**Mus musculus Pacsin2 (Protein kinase C and casein kinase substrate in neurons protein 2) [Q9WVE8] (entries 1 to 233 of 466)**

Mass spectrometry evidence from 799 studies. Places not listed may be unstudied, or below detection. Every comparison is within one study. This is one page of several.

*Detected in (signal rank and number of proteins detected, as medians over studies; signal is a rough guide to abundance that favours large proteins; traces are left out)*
- NCU10K cells; #190 of 3600 (1 study)
- oocytes and preimplantation embryos; #190 of 2600 (1 study)
- peripheral nerve; #230 of 2900 (1 study)
- gastric epithelial cells; #290 of 4400 (1 study)
- reticulocytes; #210 of 2000 (1 study)
- spinal cord macrophages; #430 of 8400 (1 study)
- MII oocytes; #340 of 5200 (3 studies, 260 to 630)
- glomeruli; #500 of 9700 (1 study)
- Pfa1 embryonic fibroblasts; #240 of 1900 (1 study)
- cultured microglia; #480 of 7000 (1 study)
- glomerular endothelial cells; #360 of 4000 (1 study)
- germinal vesicle oocytes; #350 of 3800 (2 studies, 300 to 410)
- C2C12 cells; #460 of 6100 (2 studies, 300 to 620)
- podocytes; #450 of 5500 (2 studies, 310 to 580)
- late 2-cell embryo; #440 of 5200 (2 studies, 260 to 630)
- stomach; #550 of 7700 (3 studies, 350 to 1400)
- microglia; #480 of 6000 (9 studies, middle half 430 to 610)
- late 1-cell embryo; #470 of 5200 (2 studies, 280 to 670)
- diaphragm; #510 of 6100 (1 study)
- pancreatic cancer organoids; #470 of 5100 (1 study)
- mini-oocytes; #530 of 6000 (1 study)
- orthotopic ovarian tumor; #210 of 930 (1 study)
- 2-cell embryo; #300 of 1800 (2 studies, 270 to 320)
- lung adenocarcinoma cells; #530 of 5500 (1 study)
- alveolar type 2 cells; #460 of 3700 (1 study)
- 1-cell embryo; #340 of 2000 (2 studies, 280 to 390)
- 8-cell embryo; #330 of 1900 (4 studies, 230 to 740)
- intestine; #590 of 6000 (4 studies, 260 to 970)
- kidney glomerulus; #710 of 8800 (1 study)
- left ventricle; #520 of 4700 (6 studies, 330 to 860)
- full-grown oocytes; #430 of 3200 (2 studies, 250 to 620)
- skin fibroblasts; #560 of 5400 (1 study)
- lung fibroblasts; #650 of 7100 (1 study)
- 4-cell embryo; #320 of 1700 (4 studies, 220 to 640)
- large intestine; #680 of 7300 (1 study)
- tenocytes; #630 of 6200 (1 study)
- right ventricle; #550 of 4800 (4 studies, 490 to 760)
- renal proximal tubule cells; #360 of 2000 (1 study)
- pericytes; #590 of 5000 (1 study)
- mesangial cells; #490 of 3500 (1 study)
- NIH-3T3 cells; #560 of 4600 (8 studies, middle half 490 to 730)
- cancer-associated fibroblasts; #620 of 5500 (1 study)
- liver sinusoidal endothelial cells; #670 of 6500 (1 study)
- neural retina; #660 of 6200 (2 studies, 450 to 870)
- lung neutrophils; #530 of 4000 (2 studies, 350 to 700)
- B16 cells; #630 of 5600 (1 study)
- C2C12 myotubes; #520 of 3700 (4 studies, 230 to 1000)
- B16-F10 cells; #730 of 7400 (1 study)
- left atrium; #620 of 5300 (2 studies, 510 to 720)
- mast cells; #690 of 6600 (1 study)
- bone marrow neutrophils; #530 of 3700 (4 studies, 370 to 910)
- thoracic aorta; #580 of 4400 (2 studies, 520 to 630)
- iKras PDAC cells; #630 of 5100 (1 study)
- gonadal adipose tissue; #710 of 6400 (1 study)
- C2C12 myoblasts; #370 of 1700 (1 study)
- right atrium; #670 of 5500 (2 studies, 530 to 800)
- colon (Mus musculus with Citrobacter rodentium); #620 of 4700 (1 study)
- mammary tumor cells; #480 of 2700 (1 study)
- hepatoma cells; #890 of 8600 (1 study)
- ventral tegmental area; #550 of 3200 (1 study)
- fibroblasts; #780 of 6400 (2 studies, 560 to 990)
- type II pneumocytes; #390 of 1600 (1 study)
- MutuDC cells; #780 of 6400 (1 study)
- kidney; #680 of 4800 (28 studies, middle half 520 to 860)
- reprogrammed hepatocytes; #620 of 3800 (1 study)
- spermatogonia; #770 of 5900 (2 studies, 360 to 1200)
- CLU177 cells; #650 of 4100 (1 study)
- metaphase II oocytes; #410 of 1600 (1 study)
- oocytes; #450 of 2000 (9 studies, middle half 250 to 600)
- aorta; #530 of 2800 (6 studies, 110 to 900)
- MH22a cells; #810 of 6300 (1 study)
- MEF cells; #730 of 5100 (1 study)
- AML12 cells; #660 of 4100 (3 studies, 580 to 940)
- lung; #730 of 5000 (22 studies, middle half 450 to 940)
- MPC3 cells; #520 of 2500 (1 study)
- circle of Willis; #660 of 4000 (1 study)
- LLC cells; #780 of 5500 (1 study)
- Renca cells; #320 of 920 (1 study)
- small cell lung cancer cells; #800 of 5700 (1 study)
- peritoneal macrophages; #870 of 6800 (1 study)
- heart; #640 of 3600 (33 studies, middle half 530 to 780)
- pancreatic cancer cells; #900 of 7100 (1 study)
- E0771 cells; #840 of 6000 (1 study)
- heart left ventricle; #540 of 2500 (8 studies, middle half 400 to 650)
- pancreas; #910 of 7000 (3 studies, 540 to 1200)
- ML-1 cells; #940 of 7000 (1 study)
- kidney medullary cells; #740 of 4200 (1 study)
- colon epithelium (Mus musculus with Citrobacter rodentium); #910 of 6300 (1 study)
- preosteoclasts; #860 of 5600 (1 study)
- retina; #640 of 3100 (15 studies, middle half 530 to 750)
- morula; #570 of 2400 (4 studies, 300 to 900)
- KPK cells; #700 of 3700 (1 study)
- lung tumor-derived cells; #490 of 1800 (1 study)
- bone marrow-derived dendritic cells (Mus musculus with Murine coronavirus); #590 of 2600 (1 study)
- Hepa 1-6 cells; #910 of 6100 (2 studies, 660 to 1200)
- muscle stem cells; #900 of 5900 (2 studies, 700 to 1100)
- bone marrow inflammatory monocytes; #960 of 6700 (1 study)
- cortical astrocytes; #950 of 6500 (1 study)
- immortalized macrophages; #830 of 4900 (1 study)
- mIMCD-3 cells; #850 of 5100 (2 studies, 720 to 980)
- sciatic nerve; #890 of 5500 (6 studies, 240 to 1200)
- macrophages; #900 of 5500 (2 studies, 640 to 1200)
- bone marrow-derived dendritic cells; #660 of 2900 (2 studies, 560 to 760)
- Hoxb8-derived macrophages; #880 of 5100 (2 studies, 850 to 910)
- colon epithelial cells; #840 of 4700 (5 studies, 670 to 1800)
- Neuro-2a cells; #1000 of 6900 (3 studies, 810 to 1100)
- glomerulus; #820 of 4200 (5 studies, 380 to 950)
- embryo; #930 of 5400 (2 studies, 360 to 1500)
- epididymal white adipose tissue; #880 of 4800 (5 studies, 670 to 1600)
- peritoneal exudate cells; #880 of 4700 (1 study)
- peritoneal mast cells; #880 of 4700 (1 study)
- spleen; #1000 of 6300 (12 studies, middle half 830 to 1300)
- primary hepatocytes; #950 of 4900 (2 studies, 900 to 1000)
- seminal vesicle; #320 of 560 (1 study)
- kidney cortex; #570 of 1700 (2 studies, 470 to 660)
- blastocyst; #900 of 4300 (4 studies, 690 to 1600)
- J774A.1 cells; #1100 of 5900 (1 study)
- midbrain; #990 of 5100 (1 study)
- ovary; #1200 of 6900 (2 studies, 1100 to 1200)
- ear dermis; #620 of 2000 (1 study)
- bone marrow; #940 of 4400 (4 studies, 590 to 1400)
- embryonic fibroblasts; #980 of 4800 (26 studies, middle half 810 to 1300)
- NSC-34 cells; #1100 of 6300 (1 study)
- aortic arch; #630 of 1900 (2 studies, 370 to 880)
- kidney (Mus musculus with Mouse kidney parvovirus); #650 of 2100 (1 study)
- bone marrow monocytes; #910 of 4100 (1 study)
- small intestine; #1100 of 6000 (2 studies, 1100 to 1200)
- lineage-negative bone marrow cells; #910 of 4000 (1 study)
- olfactory bulb; #870 of 3600 (3 studies, 500 to 1000)
- natural killer cells; #980 of 4600 (2 studies, 770 to 1200)
- Paneth cells; #980 of 4600 (1 study)
- brain endothelial cells; #890 of 3700 (6 studies, 410 to 1200)
- visceral adipose tissue; #1200 of 6300 (2 studies, 390 to 2000)
- BV-2 cells; #1200 of 6200 (3 studies, 1100 to 1700)
- preCFU-E bone marrow progenitors; #980 of 4400 (1 study)
- bone marrow-derived macrophages; #970 of 4300 (12 studies, middle half 910 to 1100)
- pluripotent stem cells; #1200 of 7000 (1 study)
- nucleus accumbens; #900 of 3600 (2 studies, 880 to 910)
- abscess interface (Mus musculus with Staphylococcus aureus); #700 of 2200 (1 study)
- superior mesenteric artery; #740 of 2400 (1 study)
- Paneth cells (Mus musculus with Salmonella enterica); #1000 of 4600 (1 study)
- CGR8 cells; #1200 of 6000 (1 study)
- spermatocytes; #1300 of 7000 (1 study)
- submandibular gland; #950 of 3900 (1 study)
- forebrain; #1100 of 4700 (2 studies)
- TtT/GF cells; #690 of 2000 (1 study)
- anterior presomitic mesoderm; #1300 of 7500 (1 study)
- cardiac endothelial cells; #720 of 2100 (1 study)
- jejunum; #1000 of 4500 (4 studies, 410 to 1800)
- distal colon; #1200 of 6000 (1 study)
- posterior presomitic mesoderm; #1400 of 7400 (1 study)
- cecum; #1000 of 4200 (1 study)
- thalamus; #1500 of 8800 (1 study)
- CT26 cells; #740 of 2100 (1 study)
- bone marrow pro/pre-B cells; #1000 of 4200 (1 study)
- striatum; #1200 of 5700 (7 studies, 500 to 1700)
- proximal colon; #1200 of 5900 (1 study)
- back skin dermis; #700 of 1900 (1 study)
- cerebellum; #1200 of 5500 (9 studies, middle half 1100 to 1500)
- prefrontal cortex; #1200 of 5600 (4 studies, 970 to 1400)
- spinal cord neural stem cells; #1200 of 5400 (1 study)
- blood myeloid cells; #1300 of 6000 (1 study)
- colonic mucus; #640 of 1500 (1 study)
- femur; #1300 of 6200 (1 study)
- Th2 cells; #1400 of 7200 (2 studies, 1000 to 1800)
- bEnd.3 cells; #1200 of 5300 (2 studies, 1100 to 1400)
- blood progenitor cells; #1500 of 8300 (1 study)
- somites; #1500 of 7500 (1 study)
- spinal cord stem cell cultures; #1500 of 7700 (1 study)
- dorsal root ganglion; #1500 of 7900 (3 studies, 880 to 1500)
- activated splenocytes; #1200 of 5000 (1 study)
- ileum; #1100 of 3800 (2 studies, 830 to 1300)
- tendon; #940 of 3000 (2 studies, 890 to 980)
- cochlea; #620 of 1300 (1 study)
- frontal cortex; #1300 of 5400 (2 studies, 1100 to 1400)
- leukemia stem cells; #1300 of 6100 (2 studies, 1200 to 1500)
- forearm bone; #1400 of 6400 (1 study)
- kidney abscess (Mus musculus with Staphylococcus aureus); #800 of 2100 (1 study)
- lens fiber cells; #840 of 2300 (1 study)
- sublingual gland; #1100 of 3900 (1 study)
- neuroblastoma tumor; #1600 of 8200 (2 studies, 1300 to 1900)
- colon; #1000 of 3300 (12 studies, middle half 960 to 1200)
- pelvis; #1400 of 6100 (1 study)
- gonadal white adipocytes; #1600 of 7600 (1 study)
- muscle; #1100 of 3500 (2 studies, 1000 to 1100)
- muscle-tendon junction; #1000 of 3400 (1 study)
- granulosa cells; #1000 of 3200 (1 study)
- AML cells; #1400 of 5600 (1 study)
- cardiomyocytes; #770 of 1800 (3 studies, 480 to 780)
- dentate gyrus; #1100 of 3800 (2 studies, 780 to 1500)
- Ba/F3 cells; #1300 of 4900 (3 studies, 1100 to 1400)
- brain; #1200 of 4400 (46 studies, middle half 1000 to 1600)
- LM3 cells; #1400 of 5800 (1 study)
- preMegE bone marrow progenitors; #1200 of 4200 (1 study)
- hepatocytes; #1300 of 5300 (4 studies, 520 to 2800)
- IMG microglial cells; #1600 of 7700 (2 studies, 1400 to 1800)
- BMA3.1A7 cells; #1400 of 5500 (1 study)
- subcutaneous adipose tissue; #1500 of 6200 (2 studies, 620 to 2300)
- spinal cord; #1100 of 3300 (5 studies, 560 to 2000)
- Pfa1 cells; #1200 of 4100 (1 study)
- rod photoreceptors; #610 of 1100 (1 study)
- splenic red pulp macrophages; #1500 of 6400 (1 study)
- alveolar macrophages; #1200 of 4000 (1 study)
- skin; #980 of 2700 (3 studies, 980 to 1700)
- hypothalamus; #1200 of 3900 (9 studies, middle half 860 to 1700)
- liver; #1300 of 4800 (85 studies, middle half 940 to 1600)
- cytotoxic T cells; #1500 of 6600 (5 studies, 1200 to 1700)
- naive CD4+ T cells; #1200 of 4200 (2 studies, 1100 to 1300)
- blood basophils; #1200 of 3700 (1 study)
- pancreatic epithelial cells; #1400 of 5400 (1 study)
- synovial fluid; #850 of 2000 (1 study)
- intestinal organoids; #1300 of 4600 (3 studies, 870 to 1300)
- adipose tissue; #1600 of 6500 (1 study)
- aortic root; #960 of 2400 (1 study)
- head; #1500 of 5800 (1 study)
- hippocampal neurons; #1700 of 7300 (2 studies, 1600 to 1700)
- brown adipose tissue; #1300 of 4500 (10 studies, middle half 1200 to 1500)
- lymph node T cells; #1600 of 7000 (1 study)
- cortex; #1100 of 3400 (2 studies, 870 to 1400)
- subcutaneous white adipose tissue; #1500 of 6100 (3 studies, 740 to 1600)
- hippocampus; #1300 of 4300 (42 studies, middle half 1000 to 1500)
- intestinal epithelial cells; #1700 of 7300 (1 study)
- KP-1 cells; #1200 of 3600 (1 study)
- muscle satellite cells; #1000 of 2700 (1 study)
- small intestine epithelium; #1300 of 4200 (2 studies, 680 to 1900)
- cerebral cortex; #1400 of 5000 (13 studies, middle half 1200 to 1700)
- paw skin; #1700 of 6900 (2 studies)
- urine; #740 of 1300 (2 studies, 250 to 1200)
- T-cell blasts; #1300 of 4100 (1 study)
- soleus muscle; #1400 of 4500 (6 studies, 810 to 1900)
- embryonic stem cells; #1400 of 5000 (24 studies, middle half 1200 to 1600)
- flexor digitorum brevis muscle; #840 of 1700 (1 study)
- marginal zone B cells; #1400 of 4900 (1 study)